Homo sapiens ARPC4 Actin-related protein 2/3 complex subunit 4 (entries 1 to 258 of 1294)

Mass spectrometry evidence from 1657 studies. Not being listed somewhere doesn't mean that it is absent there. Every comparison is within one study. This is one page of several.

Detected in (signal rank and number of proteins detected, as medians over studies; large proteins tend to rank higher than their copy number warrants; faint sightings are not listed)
- CD8+ CAR-T cells	#66 of 6400 (1 study)
- iPSC-derived dopaminergic neurons	#95 of 8800 (1 study)
- iPSC-derived microglia	#75 of 4800 (4 studies, 16 to 190)
- microglia	#96 of 7200 (1 study)
- liver metastasis	#110 of 7000 (1 study)
- gingival fibroblasts (Homo sapiens with Human alphaherpesvirus 1)	#97 of 5200 (1 study)
- SW1463 cells	#130 of 8600 (1 study)
- mature monocyte-derived dendritic cells	#87 of 3800 (1 study)
- iPSC-derived macrophages	#98 of 4500 (4 studies, 77 to 1500)
- intermediate monocytes	#94 of 4100 (1 study)
- rectal cancer	#93 of 4000 (1 study)
- gastric tumor tissue immune cells	#60 of 1600 (1 study)
- cardiac endothelial cells	#140 of 8400 (1 study)
- monocyte-derived mature dendritic cells	#97 of 3900 (1 study)
- KURAMOCHI cells	#110 of 5100 (1 study)
- CD4+ CAR-T cells	#120 of 5100 (1 study)
- memory T cells	#130 of 5500 (1 study)
- mature monocyte-derived dendritic cells (Homo sapiens with human herpesvirus 1)	#110 of 3800 (1 study)
- skin organoid epidermis	#150 of 7100 (1 study)
- B cells	#97 of 2900 (3 studies, 46 to 1900)
- colon goblet cells	#150 of 6800 (1 study)
- AGS cells	#130 of 5300 (3 studies, 130 to 160)
- monocyte-derived mature dendritic cells (Homo sapiens with Human alphaherpesvirus 1)	#120 of 3900 (1 study)
- blood neutrophils	#110 of 3500 (10 studies, middle half 72 to 130)
- CaOV3 cells	#130 of 5000 (1 study)
- patient-derived tumoroids	#150 of 6600 (1 study)
- teratoma	#110 of 3400 (1 study)
- mature monocyte-derived dendritic cells (Homo sapiens with human herpesvirus 2)	#120 of 3800 (1 study)
- monocyte-derived mature dendritic cells (Homo sapiens with Human alphaherpesvirus 2)	#120 of 3900 (1 study)
- naive T cells	#140 of 5400 (1 study)
- jejunal enteroids	#160 of 6700 (1 study)
- macrophages	#120 of 3600 (2 studies, 84 to 160)
- organotypic epidermis	#170 of 6700 (1 study)
- ES-2 cells	#140 of 4800 (1 study)
- liver endothelial cells	#200 of 8400 (1 study)
- intestinal organoid monolayers (Homo sapiens with microbial community)	#170 of 6300 (1 study)
- jejunal mucosa	#170 of 6400 (1 study)
- stratum corneum	#130 of 3500 (1 study)
- brain endothelial cells	#210 of 8500 (1 study)
- iPSC-derived midbrain dopaminergic neurons	#190 of 6800 (2 studies, 130 to 240)
- iPSC-derived endothelial cells	#190 of 6700 (1 study)
- platelets	#130 of 3100 (7 studies, 84 to 520)
- IMR-90 cells	#210 of 8500 (1 study)
- chronic lymphocytic leukemia cells	#140 of 3800 (3 studies, 47 to 200)
- blood outgrowth endothelial cells	#210 of 8300 (1 study)
- H441 cells	#200 of 7600 (3 studies, 180 to 1200)
- NIH:OVCAR-3 cells	#170 of 4900 (1 study)
- CD4+ T cells	#170 of 5200 (4 studies, 110 to 700)
- lung endothelial cells	#220 of 8500 (1 study)
- meningioma	#110 of 2100 (1 study)
- dentate gyrus	#170 of 4900 (1 study)
- limbal epithelial stem cells	#160 of 4100 (1 study)
- CD3+ T cells	#140 of 3100 (1 study)
- leukemic stem/progenitor cells	#230 of 7800 (1 study)
- lung adenocarcinoma	#180 of 4800 (2 studies, 98 to 270)
- NCI-H23 cells	#190 of 5400 (2 studies, 150 to 240)
- oral squamous cell carcinoma	#180 of 4600 (1 study)
- gastric tumor tissue	#100 of 1500 (1 study)
- lung alveoli	#110 of 1700 (1 study)
- bone marrow mesenchymal stem cells	#140 of 2900 (2 studies, 45 to 240)
- kidney endothelial cells	#250 of 8500 (1 study)
- neuroepithelial stem cells	#150 of 3200 (1 study)
- hepatocyte-like cells	#160 of 3300 (1 study)
- neutrophils	#150 of 2900 (5 studies, 110 to 580)
- peripheral blood mononuclear cells	#220 of 5900 (5 studies, 130 to 870)
- CD8+ T cells	#140 of 2400 (4 studies, 88 to 180)
- mobilized peripheral blood CD34+ cells	#260 of 8300 (1 study)
- hepatic progenitor cells	#170 of 3400 (1 study)
- cerebellar white matter	#88 of 890 (1 study)
- striatum	#86 of 840 (1 study)
- subplate	#86 of 830 (1 study)
- olfactory mucosa	#170 of 3300 (1 study)
- regulatory T cells	#170 of 3100 (1 study)
- adrenal gland	#240 of 6300 (3 studies, 210 to 460)
- blood platelets	#150 of 2600 (4 studies, 68 to 890)
- KM12C cells	#250 of 6800 (1 study)
- LPS141 cells	#250 of 6600 (1 study)
- adipose tissue mast cells	#170 of 3000 (1 study)
- monocyte-derived macrophages	#180 of 3400 (11 studies, middle half 120 to 360)
- duodenum	#110 of 1300 (2 studies, 110 to 120)
- induced neurons	#240 of 5900 (5 studies, 200 to 1200)
- mature scar	#120 of 1400 (1 study)
- NCI-H2030 cells	#240 of 5600 (2 studies, 180 to 300)
- LP-1 cells	#290 of 8100 (1 study)
- conventional CD4+ T cells	#170 of 3000 (1 study)
- MFM223 and MDA-MB-231 cells	#270 of 6900 (1 study)
- OPM-2 cells	#290 of 8100 (1 study)
- NCI-H660 cells	#310 of 9500 (1 study)
- tonsil	#200 of 3600 (2 studies, 120 to 270)
- cardiac fibroblasts	#180 of 3200 (2 studies, 140 to 240)
- skin mast cells	#180 of 2900 (1 study)
- IGROV1 cells	#240 of 5200 (1 study)
- CA1 region of hippocampus	#240 of 5300 (1 study)
- SK-MEL-2 cells	#270 of 6600 (1 study)
- choroid plexus organoids	#260 of 6300 (1 study)
- low-density neutrophils	#190 of 3200 (1 study)
- aortic smooth muscle cells	#240 of 5300 (1 study)
- MV4-11 cells	#270 of 6300 (6 studies, 120 to 1400)
- OVSAHO cells	#240 of 5000 (1 study)
- AML blasts	#260 of 5800 (2 studies, 52 to 460)
- neural stem cells	#310 of 8400 (2 studies, 280 to 340)
- HFF-1 cells	#230 of 4700 (4 studies, 88 to 620)
- cerebellar cortex	#95 of 790 (1 study)
- white blood cells	#160 of 2100 (2 studies, 85 to 230)
- hTERT RPE-1 cells	#290 of 7100 (3 studies, 220 to 750)
- gastric tumor stroma	#130 of 1500 (1 study)
- lymphoma cell lines	#330 of 9100 (1 study)
- THP-1 cells (Homo sapiens with Semliki Forest virus)	#240 of 4900 (1 study)
- PSN1 cells	#330 of 8900 (1 study)
- monocytes (Homo sapiens with Zika virus)	#190 of 2800 (1 study)
- SNU-387 cells	#280 of 6300 (2 studies, 120 to 440)
- lentoid bodies	#330 of 8700 (1 study)
- naive B cells	#200 of 3300 (2 studies, 94 to 310)
- Purkinje cells	#210 of 3400 (1 study)
- transplanted colon organoids	#240 of 4700 (1 study)
- THP-1 cells	#240 of 4400 (20 studies, middle half 170 to 400)
- iPSC-derived astrocytes	#300 of 6800 (4 studies, 190 to 1300)
- placenta barrier model	#310 of 7000 (1 study)
- T24 cells	#240 of 4400 (4 studies, 150 to 1800)
- cortical plate	#190 of 2600 (1 study)
- SaOS-2 cells	#310 of 7000 (1 study)
- brain microvascular endothelial cells	#260 of 4900 (5 studies, 240 to 330)
- THP-1 macrophages	#210 of 3200 (11 studies, middle half 130 to 330)
- WM239A cells	#320 of 7200 (1 study)
- temporal cortex	#260 of 4800 (2 studies, 220 to 300)
- occipital artery	#250 of 4200 (1 study)
- colorectal tumor	#240 of 4000 (5 studies, 120 to 700)
- SK-HEP-1 cells	#230 of 3600 (1 study)
- circulating osteoprogenitor cells	#210 of 2900 (1 study)
- RCC4 cells	#310 of 6300 (1 study)
- olfactory neuroepithelial cells	#210 of 2900 (1 study)
- QH cells	#230 of 3500 (1 study)
- melanoma	#340 of 7300 (3 studies, 120 to 520)
- trophectoderm-like cells	#370 of 8600 (1 study)
- endothelial colony forming cells	#360 of 8300 (1 study)
- LX-2 cells	#340 of 7300 (2 studies, 310 to 370)
- AC16 cells	#320 of 6500 (2 studies, 280 to 370)
- metastatic tumor	#180 of 2100 (1 study)
- skin tumor	#240 of 3500 (2 studies, 150 to 320)
- activated CD4+ T cells	#240 of 3400 (1 study)
- epithelium overlying fibroblastic foci	#200 of 2500 (1 study)
- arterial media	#100 of 670 (1 study)
- dorsal subventricular zone	#110 of 770 (1 study)
- SKM-1 cells	#310 of 6000 (1 study)
- colorectal adenoma	#290 of 5200 (2 studies, 160 to 430)
- bronchoalveolar lavage fluid (Homo sapiens with Severe acute respiratory syndrome coronavirus 2)	#110 of 720 (1 study)
- aortic endothelial cells	#320 of 6100 (2 studies, 200 to 430)
- ovarian tumor	#350 of 7300 (3 studies, 230 to 580)
- T cells	#250 of 3700 (7 studies, 55 to 590)
- pelvis	#300 of 5400 (1 study)
- KM12SM cells	#340 of 6700 (1 study)
- DU145 cells	#330 of 6200 (2 studies, 300 to 350)
- myoblasts (Homo sapiens with Zika virus)	#240 of 3300 (1 study)
- pancreatic tumor epithelium	#230 of 3200 (1 study)
- umbilical vein endothelial cells	#270 of 4100 (6 studies, 190 to 640)
- germinal vesicle oocytes	#320 of 6000 (1 study)
- glioblastoma tumor	#230 of 3100 (1 study)
- thyroid gland	#260 of 4000 (3 studies, 260 to 450)
- MOLM-13 cells	#290 of 4800 (4 studies, 140 to 510)
- SK-MEL-147 cells	#380 of 8000 (1 study)
- lung microvascular endothelial cells	#290 of 4600 (1 study)
- pluripotent stem cells	#320 of 5600 (1 study)
- MUTZ-3 cells	#280 of 4200 (1 study)
- HMEC-1 cells	#250 of 3300 (1 study)
- HUVEC	#340 of 6000 (7 studies, 140 to 630)
- dermal fibroblasts	#320 of 5700 (9 studies, middle half 240 to 480)
- bone marrow mesenchymal progenitor cells	#250 of 3500 (1 study)
- brainstem	#270 of 4000 (1 study)
- medial ganglionic eminence	#120 of 760 (1 study)
- dermis	#220 of 2500 (2 studies, 180 to 260)
- A549-ACE2 cells (Homo sapiens with Severe acute respiratory syndrome-related coronavirus)	#330 of 5700 (1 study)
- bone marrow stromal stem cells	#270 of 3700 (1 study)
- CD4+CCR6+ T cells	#310 of 5000 (1 study)
- BxPC-3 cells	#250 of 3300 (3 studies, 240 to 820)
- induced regulatory T cells	#260 of 3500 (1 study)
- SW480 cells	#360 of 6700 (8 studies, middle half 320 to 880)
- 2-cell embryo	#340 of 6100 (1 study)
- bone marrow mesenchymal stromal cells	#310 of 4800 (2 studies, 180 to 440)
- spinal cord	#130 of 820 (1 study)
- bone marrow leukemic blasts	#210 of 2200 (1 study)
- HPNE cells	#230 of 2600 (2 studies, 170 to 290)
- EGI-1 cells	#340 of 5800 (1 study)
- lateral ganglionic eminence	#120 of 770 (1 study)
- aortic valve	#280 of 3800 (1 study)
- epidermis of skin equivalent	#270 of 3700 (1 study)
- MM.1S cells	#340 of 5600 (8 studies, middle half 250 to 580)
- intervertebral disc (Homo sapiens with Mycobacterium tuberculosis)	#170 of 1400 (1 study)
- coronary artery endothelial cells	#290 of 3900 (4 studies, 200 to 1100)
- vertebra	#350 of 5700 (1 study)
- bronchial epithelial cells (Homo sapiens with Severe acute respiratory syndrome-related coronavirus)	#340 of 5400 (1 study)
- astrocytes	#290 of 4000 (3 studies, 94 to 990)
- pancreatic tumor stroma	#200 of 1900 (1 study)
- monocytes	#250 of 2900 (4 studies, 120 to 480)
- skin dermal-epidermal junction	#140 of 920 (1 study)
- differentiated neurons	#260 of 3200 (1 study)
- kidney tubules	#330 of 5000 (1 study)
- cholangiocytes	#410 of 7500 (1 study)
- medulloblastoma tumor	#430 of 8300 (1 study)
- bone marrow	#300 of 3800 (2 studies, 94 to 500)
- HEK293A cells	#320 of 4400 (1 study)
- melanoma tumor	#250 of 2700 (1 study)
- trophectoderm stem cells	#260 of 3000 (1 study)
- AML cells	#370 of 5800 (4 studies, 66 to 1900)
- menstrual blood-derived mesenchymal stem cells	#170 of 1300 (1 study)
- Mono-Mac-6 cells	#380 of 6000 (1 study)
- hepatic stellate cells	#390 of 6400 (1 study)
- jejunal enterocytes	#380 of 6200 (1 study)
- prostate cancer organoids	#410 of 7100 (1 study)
- skull	#320 of 4200 (2 studies, 310 to 320)
- perirhinal cortex	#340 of 4900 (1 study)
- articular chondrocytes	#310 of 4000 (2 studies, 200 to 420)
- monocyte-derived dendritic cells	#230 of 2100 (1 study)
- JHOC-5 cells	#410 of 6900 (2 studies, 210 to 610)
- SEM cells	#450 of 8100 (1 study)
- bone marrow stromal cells	#260 of 2800 (2 studies, 260 to 270)
- thoracic aorta	#410 of 6800 (1 study)
- OE33 cells	#340 of 4600 (2 studies, 210 to 460)
- meninges	#260 of 2800 (2 studies, 240 to 290)
- bronchoalveolar lavage fluid	#220 of 1800 (3 studies, 210 to 310)
- keratinocytes	#320 of 4100 (6 studies, 150 to 810)
- breast tumor	#290 of 3200 (9 studies, middle half 160 to 490)
- entorhinal cortex	#360 of 4800 (1 study)
- gingival crevicular fluid (Homo sapiens with microbial community)	#260 of 2500 (1 study)
- liver sinusoidal endothelial cells	#430 of 6800 (1 study)
- MM6 cells	#400 of 5900 (1 study)
- fibroblastic foci	#230 of 2000 (2 studies, 120 to 350)
- ocular surface	#210 of 1600 (1 study)
- femoral artery	#310 of 3600 (1 study)
- temporal artery	#340 of 4200 (1 study)
- Ramos cells	#350 of 4500 (5 studies, 260 to 660)
- Burkitt lymphoma tumor	#370 of 4900 (1 study)
- H1299 cells	#460 of 7300 (3 studies, 200 to 860)
- dermal lymphatic endothelial cells	#360 of 4600 (1 study)
- tumor-associated macrophages	#360 of 4700 (2 studies, 150 to 580)
- glomeruli	#150 of 790 (5 studies, 63 to 580)
- thymus	#300 of 3100 (1 study)
- prostate cancer cells	#450 of 7100 (3 studies, 340 to 1800)
- EOL-1 cells	#420 of 5900 (1 study)
- U251 cells	#400 of 5400 (3 studies, 310 to 610)
- cardiac microtissue	#320 of 3300 (1 study)
- breast lobules	#170 of 900 (1 study)
- leukocytes	#160 of 880 (1 study)
- cultured adipocytes	#430 of 6000 (1 study)
- LGG275 astrocytoma cells	#410 of 5300 (1 study)
- BLM cells	#490 of 7700 (1 study)
- pancreatic tumor	#400 of 5100 (4 studies, 250 to 1300)
- brain	#380 of 4700 (5 studies, 130 to 570)
- bile	#260 of 2000 (2 studies, 180 to 330)
- SIG-M5 cells	#440 of 5800 (1 study)
- A431 cells	#450 of 6200 (4 studies, 300 to 1900)
- LS1034 cells	#510 of 7900 (1 study)
- IMR-32 cells	#320 of 3200 (1 study)
- lung tumor	#370 of 4100 (4 studies, 220 to 830)
- myoblasts	#300 of 2700 (2 studies, 260 to 340)
- HFF-1 cells (Homo sapiens with Human betaherpesvirus 5)	#410 of 5100 (1 study)
- myotubes	#290 of 2500 (3 studies, 290 to 450)
- dental pulp stem cells	#390 of 4400 (1 study)
- iPSC-derived neurons	#480 of 6800 (6 studies, 190 to 880)